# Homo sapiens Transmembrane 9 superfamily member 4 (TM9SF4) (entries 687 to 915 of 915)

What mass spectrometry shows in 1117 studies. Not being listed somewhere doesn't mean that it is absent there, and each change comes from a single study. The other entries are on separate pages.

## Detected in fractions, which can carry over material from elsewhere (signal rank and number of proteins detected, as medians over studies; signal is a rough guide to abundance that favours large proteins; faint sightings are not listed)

  Caco-2 cells, membranes  rank 180 of 2600 (1 study)
  P493-6 cells, membranes  rank 220 of 2700 (1 study)
  NB-EBC1 cells, plasma membrane  rank 300 of 5000 (1 study)
  NBL-S cells, plasma membrane  rank 290 of 4800 (1 study)
  metastatic melanoma tissue, extracellular vesicles  rank 330 of 6000 (1 study)
  neuroblastoma xenograft, plasma membrane  rank 300 of 4300 (1 study)
  glioblastoma cells, mitochondria-associated membranes  rank 440 of 7500 (1 study)
  IMR-5 cells, plasma membrane  rank 340 of 4500 (1 study)
  ARPE-19 cells, late endosomes  rank 250 of 2400 (1 study)
  SK-N-AS cells, plasma membrane  rank 360 of 4400 (1 study)
  NLF cells, plasma membrane  rank 360 of 4300 (1 study)
  SHEP21N cells, membranes  rank 320 of 3200 (1 study)
  myoblasts, membranes  rank 310 of 3000 (1 study)
  SK-N-BE(2)-C cells, plasma membrane  rank 410 of 4900 (1 study)
  Kelly cells, plasma membrane  rank 340 of 3400 (1 study)
  ARPE-19 cells, early endosomes  rank 340 of 2600 (1 study)
  SH-SY5Y cells, plasma membrane  rank 470 of 4600 (1 study)
  HEK293T cells, REEP5-positive ER membrane vesicles  rank 430 of 3700 (1 study)
  MRC-5 cells, membranes  rank 380 of 2800 (1 study)
  HEK293T cells, extracellular vesicles  rank 410 of 3400 (2 studies, 140 to 680)
  HEK293 cells, nucleoplasm  rank 480 of 4000 (1 study)
  MDA-MB-231 cells, cytosol  rank 510 of 4200 (1 study)
  induced pluripotent stem cells, mitochondria-enriched membranes  rank 490 of 3300 (1 study)
  U2OS cells, mitochondrial membranes  rank 520 of 3600 (1 study)
  NGP cells, plasma membrane  rank 640 of 5500 (1 study)
  HepG2 cells, mitochondria  rank 360 of 1700 (1 study)
  K562 cells, lysosomes  rank 540 of 3700 (1 study)
  virions (Zaire ebolavirus with Homo sapiens)  rank 510 of 3300 (1 study)
  foreskin fibroblasts, nucleus  rank 610 of 4500 (1 study)
  skin, amyloid fibril extract  rank 400 of 1900 (1 study)
  MCF7 cells, extracellular vesicles  rank 280 of 940 (1 study)
  MIHA cells, extracellular vesicles  rank 390 of 1800 (1 study)
  N/TERT keratinocytes, cell surface  rank 530 of 2800 (1 study)
  PC-3 cells, extracellular vesicles  rank 600 of 3600 (1 study)
  fibroblasts, organelles  rank 820 of 6700 (1 study)
  HEK293 cells, mitochondria  rank 850 of 6900 (3 studies, 110 to 890)
  HEK293T cells, lysosomes  rank 550 of 2600 (1 study)
  lung adenocarcinoma cell lines, membranes  rank 510 of 2200 (1 study)
  SK-BR-3 cells, membranes  rank 560 of 2500 (1 study)
  adipocytes, mitochondria  rank 510 of 2000 (1 study)
  U2OS cells, mitochondria-enriched membranes  rank 720 of 3900 (1 study)
  fibroblasts, organelles (Homo sapiens with Murine respirovirus)  rank 960 of 6700 (1 study)
  ascites, extracellular vesicles  rank 650 of 2900 (1 study)
  U2OS cells, mitochondria  rank 570 of 2100 (1 study)
  HCT116 cells, nucleus  rank 850 of 4700 (1 study)
  PNT2 cells, membranes  rank 680 of 3000 (1 study)
  SH-SY5Y cells, extracellular neuromelanin-like granules  rank 550 of 1900 (1 study)
  myeloma plasma cells, cell surface  rank 580 of 2000 (1 study)
  PANC-1 cells, extracellular vesicles  rank 650 of 2500 (1 study)
  fibroblasts, mitochondria-enriched membranes  rank 720 of 3100 (1 study)
  blood plasma, depleted of abundant proteins  rank 780 of 3500 (2 studies, 610 to 950)
  vascular smooth muscle cells, extracellular vesicles  rank 820 of 3900 (1 study)
  HCT116 cells, membranes  rank 820 of 3800 (1 study)
  HEK293T cells, microsomes  rank 1100 of 6400 (1 study)
  plasma cells, cell surface  rank 820 of 3500 (1 study)
  K562 cells, mitochondria  rank 780 of 3100 (1 study)
  umbilical vein endothelial cells, mitochondria  rank 750 of 2900 (1 study)
  K562 cells, mitochondria insoluble fraction  rank 730 of 2700 (1 study)
  HCT116 cells, mitochondria  rank 760 of 2700 (1 study)
  NCCIT cells, membranes  rank 860 of 3400 (1 study)
  Huh7 cells, cytoplasm  rank 1100 of 5700 (1 study)
  retinal pigment epithelium, mitochondria-enriched fraction  rank 1000 of 4100 (1 study)
  AMO-1 cells, cell surface  rank 920 of 3400 (1 study)
  pancreatic cancer cell lines, cell surface  rank 950 of 3600 (1 study)
  K562 cells, lysosomal insoluble fraction  rank 1000 of 3600 (1 study)
  kidney organoids, cellular fraction  rank 1100 of 4100 (1 study)
  IMR-90 cells, soluble fraction  rank 1500 of 7100 (1 study)
  engineered vascular tissue, soluble extract  rank 1700 of 8100 (1 study)
  LAPC-4 cells, extracellular vesicles  rank 1400 of 5600 (1 study)
  foreskin fibroblasts, cytoplasm  rank 1600 of 5900 (1 study)
  engineered vascular tissue, ECM-enriched extract (guanidine)  rank 2100 of 7800 (1 study)
  IMR-90 cells, insoluble fraction  rank 2100 of 7300 (1 study)

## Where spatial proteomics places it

  Golgi apparatus  U2OS cells, MRC-5 cells, fibroblasts, THP-1 cells, iNeurons, CFBE41o- cells
  golgi apparatus  Flp-In 293 cells, liver, HEK293 cells, SGBS adipocytes, THP-1 cells, CFBE41o- cells

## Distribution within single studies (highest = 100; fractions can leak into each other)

  induced pluripotent stem cells 100, HT-29 cells 88, RKO cells 49
  THP-1 cells 100, U-937 cells 98, HL-60 cells 91, PL-21 cells 70, down to RS4;11 cells 34
  SK-MEL-3 cells 100, RPMI-7951 cells 76, G-361 cells 63, SK-MEL-1 cells 60, down to A375 cells 30
  Caco-2 cells membranes 100, SK-BR-3 cells membranes 34, PNT2 cells membranes 30
  CAL-33 cells 100, SK-N-AS cells 88, Jurkat cells 55, HEK293T cells 44
  stromal vascular fraction 100, white adipose tissue 29, adipocytes 23
  HepG2 cells 100, HuH-6 cells 71, Hep3B cells 68, Huh7 cells 67, down to HLE cells 33
  BLM cells 100, MCF7 cells 95, SK-MEL-2 cells 85, NCI-H2030 cells 75, down to K562 cells 28
  PANC-1 cells 100, SW1990 cells 39, Panc 10.05 cells 30, AsPC-1 cells 30, down to HPAC cells 22
  HepG2 cells 100, Huh-6 cells 71, Hep3B cells 68, Huh7 cells 68, down to HLE cells 34
  GIN28 cells 100, astrocytes 93, GIN8 cells 59, GIN31 cells 37
  GIN31 cells membranes 100, GIN8 cells membranes 51, astrocytes membranes 48, GIN28 cells membranes 43
  CaOV3 cells 100, OVSAHO cells 94, KURAMOCHI cells 90, SK-OV-3 cells 58, down to ES-2 cells 30
  gastric tumor tissue 100, gastric tumor tissue immune cells 23, gastric tumor stroma 18
  MOLM-16 cells 100, K562 cells 68, NOMO-1 cells 45
  fractions of HEK293T cells: REEP5-positive ER membrane vesicles 100, microsomes 41, whole 12
  fractions of HEK293T cells: SEC61b-positive ER membrane vesicles 100, microsomes 97, whole 42
  fractions of MDA-MB-231 cells: motile vesicles 100, large extracellular vesicles 52, blebbisomes 39, small extracellular vesicles 24

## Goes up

  6 Gy irradiation (48 h) vs untreated, in PBRM1 knockout cells — human 1BR3-hTERT immortalized fibroblasts — 1.4x (n=2)
  CR-1-31-B (10 nM, 36 h) vs DMSO — human A375 melanoma cells — 1.7x (n=4)
  adrenocortical tumour vs normal adrenal tissue — adrenal gland tissue from children — 1.7x (n=32)
  ARDS vs healthy control — sorted CD14++CD16- classical blood monocytes of adults — 2.3x (n=4)
  adipogenic differentiation (14 days) vs undifferentiated — human bone marrow-derived mesenchymal stromal cells expanded in culture — 1.6x (n=5)
  triple-negative breast tumor vs matched adjacent non-tumor tissue — surgically resected breast tissue from patients with triple-negative breast cancer — 2.2x (n=9)
  cortical organoids (IDMA medium) vs undifferentiated iPSCs — 10-week cortical organoids differentiated from human induced pluripotent stem cells vs human induced pluripotent stem cells (UCLiOO017-A-1 line) — 1.6x (n=3)
  60 days of differentiation vs undifferentiated stem cells — human neocortex-derived neuroepithelial stem cell cultures — 1.5x (n=3)
  embryoid body differentiation vs undifferentiated stem cells — embryoid bodies differentiated from human HS980 embryonic stem cells vs human HS980 embryonic stem cells — 1.4x (n=3)
  chronic heat stress 39 °C for 4 days vs 37 °C, Hsp90α knockout — human HEK293T cells — 2x (n=3)
  chronic heat stress 39 °C for 4 days vs 37 °C, Hsp90β knockout — human HEK293T cells — 1.6x (n=3)
  MG132 vs DMSO in cysteine-free medium — human HEK293T cells — 2.5x (n=4)
  LYSET knockout vs wild type — lysosomes purified from human HEK293T cells — 3.4x (n=3)
  MARCHF6 knockout vs non-targeting control — human HEK293T cells — 1.4x (n=3)
  day 12 of hepatogenic differentiation vs day 0 undifferentiated — human induced pluripotent stem cells undergoing hepatogenic differentiation — 2.9x (n=4)
  day 12 of HC3X differentiation vs day 0 undifferentiated — human induced pluripotent stem cells undergoing hepatogenic differentiation — 3.4x (n=4)
  day 20 of HC3X differentiation vs day 0 undifferentiated — human induced pluripotent stem cells undergoing hepatogenic differentiation — 2.3x (n=4)
  HNF4A SUMO consensus motif mutant (K365R, D367A) vs wild type, at day 9 — hepatic progenitor cells (day 9 of differentiation) derived from human embryonic stem cells — 1.5x (n=4)
  RSL3 vs vehicle (DMSO) — human HT-1080 fibrosarcoma cells — 1.3x (n=3)
  50 µM mitragynine (24 h) vs DMSO vehicle — human HT-29 colorectal adenocarcinoma cells — 1.5x (n=5)
  poliovirus (3 h) vs mock — polysomes isolated from human Huh7 cells — 2.5x (n=3)
  induced hepatocytes vs iPSCs, both control — induced hepatocytes differentiated from human iPSCs in culture vs human induced pluripotent stem cells — 2.5x (n=5)
  ATG12 knockout vs wild type — day-12 induced neurons derived from human H9 embryonic stem cells — 1.7x (n=4)
  ATG12 knockout vs wild type — human H9 embryonic stem cell-derived induced neurons at day 20 of differentiation — 2x (n=4)
  JC polyomavirus infection (day 28) vs mock infection — small extracellular vesicles from the supernatant of human iPSC-derived astrocytes — 2.3x (n=4)
  TNFα and IL-1β stimulation (14 days) vs unstimulated — small extracellular vesicles from the supernatant of human iPSC-derived astrocytes — 2.8x (n=5)
  day 60 vs day 5 of maturation, cTnC D65A mutant — human iPSC-derived cardiomyocytes — 2x (n=3)
  day 17 of differentiation vs day 0 — human induced pluripotent stem cells differentiated into keratinocytes in culture — 2.2x (n=5)
  day 7 of differentiation vs day 0 iPSCs — human Ff-I01 iPSCs differentiated into hepatocyte-like cells in 2D culture — 1.8x (n=3)
  day 9 of differentiation vs day 0 iPSCs — human Ff-I01 iPSCs differentiated into hepatocyte-like cells in 2D culture — 2x (n=3)
  day 11 of differentiation vs day 0 iPSCs — human Ff-I01 iPSCs differentiated into hepatocyte-like cells in 2D culture — 2.8x (n=3)
  day 13 of differentiation vs day 0 iPSCs — human Ff-I01 iPSCs differentiated into hepatocyte-like cells in 2D culture — 3.9x (n=3); this study has 2 more such comparisons
  CTL019 CAR-T cells (3 days) vs no CAR-T cells, non-targeting control — human JeKo-1 mantle cell lymphoma cells with CRISPR activation — 1.5x (n=3)
  ATP6V1E1 knockdown vs non-targeting control — lysosomes isolated by Lyso-IP from human K562 CRISPRi cells (total lysosomal extract) — 2.2x (n=3)
  hepatocellular carcinoma tumor vs adjacent non-tumor tissue — liver tissue from patients with hepatocellular carcinoma — 2.9x (n=124)
  hepatocellular carcinoma tumor vs matched adjacent non-tumor tissue — liver tissue of hepatocellular carcinoma patients — 1.8x (n=8)
  lymphocyte-rich hepatocellular carcinoma vs adjacent normal tissue — formalin-fixed paraffin-embedded liver tissue from patients with hepatocellular carcinoma — 1.8x (n=13)
  hepatocellular carcinoma tumor vs adjacent non-tumorous liver — immune cell-depleted cell pellets (tumor, hepatocyte and stromal cells) from liver tissue of patients with hepatocellular carcinoma — 2.3x (n=29)
  10 nM R1881 vs ethanol vehicle — human LNCaP cells grown in charcoal-stripped serum medium — 1.7x (n=3)
  compound T (48 h) vs DMSO — human LNCaP cells — 2.1x (n=3)
  TGF-β1 (10 days) vs untreated — human MCF10A cells — 1.3x (n=2)
  cisplatin-resistant vs cisplatin-sensitive — human MDA-MB-231 triple-negative breast cancer cells — 1.7x (n=3)
  palbociclib (7 days) vs DMSO, in serum-containing medium — human MDA-MB-231 breast cancer cells — 1.4x (n=2)
  Plasmax vs DMEM culture medium — human MDA-MB-231BR breast cancer cells — quantified only in Plasmax (n=3)
  sotorasib plus JWJ-01-306 vs sotorasib alone (5 days) — human pancreatic ductal adenocarcinoma cells — 1.5x (n=3)
  day 59 duct-like organoids vs day 13 pancreatic progenitors — pancreatic cells differentiated in vitro from human embryonic stem cell line HUES8 — 1.5x (n=3)
  long-term zinc treatment vs untreated — human PC-3 prostate cancer cells — 1.5x (n=3)
  compound T (48 h) vs DMSO — human PC3 cells — 2x (n=3)
  retinoic acid in 10% FBS for 6 days vs undifferentiated — human SH-SY5Y neuroblastoma cells — 2.2x (n=3)
  retinoic acid in 3% FBS for 6 days vs undifferentiated — human SH-SY5Y neuroblastoma cells — 1.6x (n=3)
  VZV infection (30 h) vs uninfected — human SK-N-BE2 neuroblastoma cells — 1.5x (n=4)
  FB23-2 (8 µM, 24 h) vs DMSO — patient-derived SU-DIPGXIII diffuse midline glioma cells — 1.6x (n=3)
  oxaliplatin vs untreated, both with scramble siRNA — human SW620 colorectal cancer cells — 3.6x (n=3)
  oxaliplatin vs untreated, both with OGT knockdown — human SW620 colorectal cancer cells — 2.3x (n=3)
  chronic vs acute stimulation at day 6 — in vitro stimulated primary human T cells — 1.5x (n=3)
  PMA-differentiated M0 macrophages vs undifferentiated THP-1 monocytes — PMA-differentiated human THP-1 macrophages vs human THP-1 cells — 2.1x (n=3)
  chloroquine vs untreated, both in MAP1LC3B knockout — small extracellular vesicles from human triple-negative breast cancer cells — 1.3x (n=2)
  U266 EVs vs MM.1s EVs — extracellular vesicles from human U266 multiple myeloma cells vs extracellular vesicles from human MM.1s multiple myeloma cells — quantified only in U266 EVs (n=3)
  CPSF6 knockdown vs non-silencing control, both at 37 °C — human U-2 OS osteosarcoma cells — 1.5x (n=4)

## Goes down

  22Rv1 prostate cancer cells vs benign RWPE-1 cells, both in MEM — human 22Rv1 prostate cancer cells vs human RWPE-1 benign prostate epithelial cells — 2.3x (n=3)
  term vs second trimester gestation — extracellular vesicles isolated from human amniotic fluid — 2.7x (n=6)
  24 h after induction vs uninduced, both DMSO vehicle — chromatin fraction of human BLaER1 cells — 2x (n=3)
  day 70 vs day 0 of differentiation — human cerebral organoids derived from stem cells — 1.3x (n=4)
  day 120 vs day 0 of differentiation — human cerebral organoids derived from stem cells — 1.4x (n=4)
  5 µM DDI199 (48 h) vs untreated — patient-derived GNS166 glioma stem cells — 2.2x (n=3)
  formalin fixation vs fresh-frozen, 120 min heat incubation — human HEK293 cells — 81x (n=4)
  HNF4A DNA-binding domain deletion vs wild type, at day 16 — immature hepatocytes (day 16 of differentiation) derived from human embryonic stem cells — 1.6x (n=4)
  day 1 vs day 0 of neuronal differentiation — H9 human embryonic stem cells differentiating into induced neurons by NGN2 induction — 1.3x (n=2)
  day 6 vs day 0 of neuronal differentiation — H9 human embryonic stem cells differentiating into induced neurons by NGN2 induction — 1.6x (n=2)
  day 12 vs day 0 of neuronal differentiation — H9 human embryonic stem cells differentiating into induced neurons by NGN2 induction — 1.7x (n=2)
  day 7 of neuronal differentiation vs undifferentiated iPSCs — human KOLF2.1J iPSCs differentiated into neurons in culture — 1.9x (n=5)
  day 10 of neuronal differentiation vs undifferentiated iPSCs — human KOLF2.1J iPSCs differentiated into neurons in culture — 2.7x (n=5)
  day 14 of neuronal differentiation vs undifferentiated iPSCs — human KOLF2.1J iPSCs differentiated into neurons in culture — 3.2x (n=5)
  day 21 of neuronal differentiation vs undifferentiated iPSCs — human KOLF2.1J iPSCs differentiated into neurons in culture — 2.7x (n=5)
  chronic BRAF-inhibitor resistant vs parental, both DMSO-treated — human K029A melanoma cells — 1.7x (n=3)
  NEDD4 siRNA knockdown vs control siRNA — human MDA-MB-231 breast cancer cells — 1.3x (n=3)
  100 nM crenolanib vs DMSO control — extracellular vesicles secreted by human MOLM-14 acute myeloid leukemia cells — 1.8x (n=3)
  10 nM crenolanib plus 50 nM HPI-1 vs DMSO control — extracellular vesicles secreted by human MOLM-14 acute myeloid leukemia cells — 1.7x (n=3)
  M2a (M-CSF, then IL-4 and IL-13) vs M1 (GM-CSF, then LPS and IFN-γ) — primary human monocyte-derived macrophages differentiated in vitro from blood CD14+ monocytes — 2.6x (n=4)
  M2c (M-CSF, then IL-10) vs M1 (GM-CSF, then LPS and IFN-γ) — primary human monocyte-derived macrophages differentiated in vitro from blood CD14+ monocytes — 2.4x (n=4)
  pancreatoblastoma vs normal — formalin-fixed paraffin-embedded pancreas tissue from people — 2.1x (n=9)
  fragile X syndrome vs control — neurons differentiated from human pluripotent stem cells — 2.8x (n=4)
  SW620 vs SW480 cells — human SW620 colorectal adenocarcinoma cells vs human SW480 colorectal adenocarcinoma cells — 1.6x (n=3)
  TA shRNA knockdown vs no knockdown, both with doxycycline for 9 days — human WaGa Merkel cell carcinoma cells — 1.5x (n=3)
  TA shRNA knockdown vs wild type (10 days) — human WaGa Merkel cell carcinoma cells — 1.6x (n=3)

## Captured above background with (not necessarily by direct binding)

  x-alk-IAA probe with UV vs DMSO vehicle — neutravidin pull-downs of clicked probe-labeled proteins from human epithelial cancer cells — 2.4x (n=4)
  x-alk-IAA probe with UV vs without UV — neutravidin pull-downs of clicked probe-labeled proteins from human epithelial cancer cells — 4.3x (n=4)
  x-alk-TA probe with UV vs without UV — neutravidin pull-downs of clicked probe-labeled proteins from human epithelial cancer cells — 3.5x (n=4)
  V5-MOSPD2 pull-down vs untagged control pull-down — anti-V5 nanobody pull-downs from Toxoplasma gondii ME49-infected human foreskin fibroblasts — quantified only in V5-MOSPD2 bait (n=2)
  CD47 pull-down vs control vector — anti-HA pull-downs from human glioblastoma cells — 5.1x (n=3)
  HA lysosome IP vs FLAG control IP, both mepazine-treated — lysosome immunoprecipitates (LysoIP, HA-tagged) from patient-derived glioblastoma stem-like cells vs FLAG-tag control immunoprecipitates from patient-derived glioblastoma stem-like cells — 8.2x (n=4)
  TMEM192-3xHA vs TMEM192-2xFLAG IP, in parental cells — lysosome immunoprecipitations from human 293T cells expressing tagged TMEM192 — 11x (n=4)
  TMEM192-3xHA vs TMEM192-2xFLAG IP, in TECPR2 mutant cells — lysosome immunoprecipitations from human 293T cells expressing tagged TMEM192 — 5x (n=4)
  FAM134B BiCAP pull-down vs control vector pull-down — anti-GFP BiCAP pull-downs from human HEK293T cells co-expressing V1 and V2 constructs — 2.7x (n=3)
  FAM134B BiCAP pull-down vs control vector pull-down, both with Torin 1 — anti-GFP BiCAP pull-downs from human HEK293T cells co-expressing V1 and V2 constructs — 2.7x (n=3)
  PLD3-FLAG pull-down vs untagged PLD3 control — anti-FLAG pull-downs from human HEK293T cells co-expressing PLD3 and FICD — 33x (n=3)
  EMC1-myc (Bpa variants) pull-down vs empty vector control — anti-myc pull-downs from human HEK293T cells — 3.4x (n=4)
  PRICKLE2 miniTurboID vs miniTurboID alone — streptavidin pull-downs of biotinylated proteins from human HEK293 T-REx cells expressing miniTurboID-V5 — 4.4x (n=5)
  PRICKLE3 miniTurboID vs miniTurboID alone — streptavidin pull-downs of biotinylated proteins from human HEK293 T-REx cells expressing miniTurboID-V5 — 5.5x (n=5)
  mEGFP-SEC22B pull-down vs mEGFP alone pull-down — GFP-Trap pull-downs from lentivirally transduced human HUVECs — quantified only in SEC22B-GFP (n=3)
  Flag-UBL3 pull-down vs Flag empty vector — anti-FLAG pull-downs from human MDA-MB-231 cells — 5.5x (n=3)
  Flag-UBL3 pull-down vs Flag-UBL3 C113/114A mutant pull-down — anti-FLAG pull-downs from human MDA-MB-231 cells — 6.1x (n=3)
  galectin-9 IP vs isotype IgG IP — anti-galectin-9 immunoprecipitates from human monocyte-derived dendritic cells vs anti-IgG isotype control immunoprecipitates from human monocyte-derived dendritic cells — quantified only in Gal9 IP (n=3)
  XO44 probe vs DMSO without probe — streptavidin pull-downs from human MV4-11 cells — quantified only in MV4-11 XO44 (n=2)
  MAP1B pull-down vs control pull-down, cytosolic fraction — immunoprecipitates from cytosolic fractions of human neural stem cells — quantified only in cytosol MAP1B (n=3)
  ZDHHC15(Y184G) vs wild-type ZDHHC15, both labelled with 20-cPr probe — probe-labelled, click-enriched proteins from human PANC-1 cells overexpressing ZDHHC15 — 3.5x (n=4)
  ZDHHC20(Y181G) vs wild-type ZDHHC20, both labelled with 18-Bz probe — probe-labelled, click-enriched proteins from human PANC-1 cells overexpressing ZDHHC20 — 4.3x (n=4)
  probe PP-2 vs parent compound without probe — biotin-neutravidin enrichments of photo-crosslinked, clicked proteins from human SJSA-1 osteosarcoma cells — quantified only in probe (n=4)
  GFP-FAM134B pull-down vs GFP alone — anti-GFP pull-downs from human U2OS cells — quantified only in FAM134B DMSO (n=3)

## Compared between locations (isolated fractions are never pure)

  primary adipocytes vs stromal vascular fraction — Homo sapiens — 3.7x lower (n=7)
  membrane/organelle fraction vs cytosol, resting cells — Homo sapiens CD4+ T cells — 3.7x higher (n=3)
  isolated cerebral vessels vs bulk cortical tissue — cortical brain tissue of healthy adult humans — 7.2x higher (n=4)
  exomeres vs extracellular vesicle pellet, 2D culture — conditioned medium of human DiFi colorectal cancer cells — quantified only in EV pellet 2D (n=3)
  supermeres vs extracellular vesicle pellet, 2D culture — conditioned medium of human DiFi colorectal cancer cells — quantified only in EV pellet 2D (n=3)
  heavy EVs vs small EVs — conditioned medium of human DiFi colorectal cancer cells grown in a 3D hollow-fiber bioreactor — 5.7x higher (n=4)
  epithelium overlying fibroblastic foci vs IPF alveoli — laser-capture microdissected formalin-fixed lung tissue from humans — 1.9x higher (n=11)
  fibroblasts vs embryonic stem cells — Homo sapiens — 1.7x higher (n=3)
  fibroblasts vs iPSCs — Homo sapiens — 1.6x higher (n=3)
  foreskin fibroblasts vs H9 embryonic stem cells — Homo sapiens — 1.4x higher (n=3)
  foreskin fibroblasts vs HS980 embryonic stem cells — Homo sapiens — 1.5x higher (n=3)
  nuclear vs cytoplasmic fraction, mock-infected — Homo sapiens foreskin fibroblasts — 4.2x higher (n=3)
  tumor cell regions vs cancer-associated fibroblast regions — Homo sapiens — 4.7x higher (n=3)
  HBMEC/ciB vs hCMEC/D3 plasma membrane — Homo sapiens plasma membrane — 1.8x lower (n=3)
  nuclear fraction vs cytoplasmic fraction — Homo sapiens HEK293F cells — 3.8x higher (n=4)
  microsomes vs cell lysate — human HEK293T cells expressing cleavable epitope-tagged REEP5 — 2.9x higher (n=3)
  microsomes vs cell lysate — human HEK293T cells expressing cleavable epitope-tagged SEC61b — 2.2x higher (n=3)
  HepG2 cells vs PH5CH hepatocytes — Homo sapiens — 2.3x higher (n=3)
  Huh-7 Lunet hepatoma cells vs HEK293 cells — Homo sapiens — 2.3x higher (n=4)
  hiPS cells vs HEK293 cells, both carrying inducible KRAB-dCas9 — Homo sapiens — 2.2x higher (n=3)
  neurites vs somata, wild-type ZNF804A — Homo sapiens iPSC-derived cortical neurons — 1.9x lower (n=5)
  KURAMOCHI vs NIHOVCAR3 cells — Homo sapiens — 1.7x higher (n=6)
  MoVes vs small EVs — extracellular vesicles from human MDA-MB-231 breast cancer cells — 4.3x higher (n=3)
  stroma vs tumor epithelium — Homo sapiens — 3.2x lower (n=15)
  RKO cells vs iPSCs — Homo sapiens — 2x lower (n=3)
  SCC-25 cells vs HSC-6 cells — Homo sapiens — 2.8x lower (n=3)
  whole adipose tissue vs stromal vascular fraction — Homo sapiens — 2.6x lower (n=7)

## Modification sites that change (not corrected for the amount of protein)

  K314 ubiquitination (GlyGly-Lys) (Q92544): SARS-CoV-2 infection (24 h) vs mock — human A549-ACE2 cells — quantified only in SARS-CoV-2 24 h (n=4)